Cellular-fraction proteome of human iPSC-derived kidney organoids at day 18 versus day 14 of differentiation

Kidney organoids were grown from human iPSCs with a protocol in which WNT activation and FGF9 drive nephron progenitors, which then self-organise into nephron-like structures after the cells are pelleted into organoids on day 7. Organoids at day 18 and day 14 of the overall protocol were compared using the detergent-soluble cellular fraction. Over this window, nephron segments, including proximal tubule and early glomerular structures, begin to mature, and endothelial cells appear.

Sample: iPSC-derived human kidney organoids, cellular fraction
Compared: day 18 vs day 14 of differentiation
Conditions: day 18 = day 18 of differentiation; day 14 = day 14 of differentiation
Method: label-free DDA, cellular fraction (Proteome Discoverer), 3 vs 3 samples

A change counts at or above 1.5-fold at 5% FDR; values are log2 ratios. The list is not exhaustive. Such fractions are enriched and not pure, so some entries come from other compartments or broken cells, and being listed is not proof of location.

Of 4111 proteins tested, 24 were higher and 1 lower in “day 18” than in “day 14”.

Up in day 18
PRODH – Proline dehydrogenase 1, mitochondrial [+4.4]
ESAM – Endothelial cell-selective adhesion molecule [+3.5]
ALDH1A1 – Aldehyde dehydrogenase 1A1 [+3.4]
SLC27A2 – Long-chain fatty acid transport protein 2 [+2.9]
LLGL2 – Lethal(2) giant larvae protein homolog 2 [+2.3]
FLRT3 – Leucine-rich repeat transmembrane protein FLRT3 [+2.3]

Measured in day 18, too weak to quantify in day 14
FMO1 – Flavin-containing monooxygenase [3/3 replicates]
PECAM1 – Platelet endothelial cell adhesion molecule [3/3 replicates]
CPT1A – cDNA, FLJ95058, highly similar to Homo sapiens carnitine palmitoyltransferase 1A (liver) (CPT1A),nuclear gene encoding mitochondrial protein, mRNA [3/3 replicates]
PDLIM2 – PDZ and LIM domain protein 2 [3/3 replicates]
CD93 – cDNA FLJ60144, highly similar to Complement component C1q receptor [3/3 replicates]
OLFM3 – Noelin-3 [3/3 replicates]
ITGB3 – Integrin beta-3 [3/3 replicates]
NPNT – Nephronectin [3/3 replicates]
HOOK1 – Protein Hook homolog 1 [3/3 replicates]
HGD – Homogentisate 1,2-dioxygenase [3/3 replicates]
HSPA4L – Heat shock 70 kDa protein 4L [3/3 replicates]
EPS8L2 – Epidermal growth factor receptor kinase substrate 8-like protein 2 [3/3 replicates]
DPYS – Dihydropyrimidinase [3/3 replicates]
DYSF – Dysferlin [3/3 replicates]
NPR1 – Atrial natriuretic peptide receptor 1 [3/3 replicates]
TGFBR3 – Transforming growth factor beta receptor type 3 [3/3 replicates]
LGALS2 – Galectin [3/3 replicates]
LEFTY2 – Left-right determination factor 2 [3/3 replicates]

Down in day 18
STRA6 – cDNA FLJ34908 fis, clone NT2RI2006294, highly similar to Homo sapiens stimulated by retinoic acid gene 6 homolog (STRA6), mRNA [-2.3]

Proteins that rise include proximal tubule enzymes and transporters such as SLC27A2, PRODH, ALDH1A1, HGD and FMO1, pointing to tubular maturation. They also include the endothelial markers PECAM1, ESAM and CD93 and the matrix protein nephronectin. Few proteins change, and most of those that do increase. The three replicates per day are separate differentiations of a single iPSC line from one donor, so they do not capture variation between individuals.